Title: TG 22:4_40:6

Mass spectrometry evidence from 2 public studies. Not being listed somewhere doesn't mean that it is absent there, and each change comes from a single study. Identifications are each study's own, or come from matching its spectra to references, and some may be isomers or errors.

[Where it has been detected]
* liver (Mus musculus): 1 study
* liver tumor (Mus musculus): 1 study

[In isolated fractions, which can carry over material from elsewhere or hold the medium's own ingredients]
* SH-SY5Y cells, endolysosomes (Homo sapiens): 1 study

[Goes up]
* liver of adult male C57BL/6N mice | high fat diet vs control diet, both PBS injected | 11-fold (n=4)
* hepatocellular carcinoma tumor tissue of adult male C57BL/6N mice vs liver of adult male C57BL/6N mice | tumor vs adjacent liver, high fat diet with diethylnitrosamine | 6.7-fold (n=4)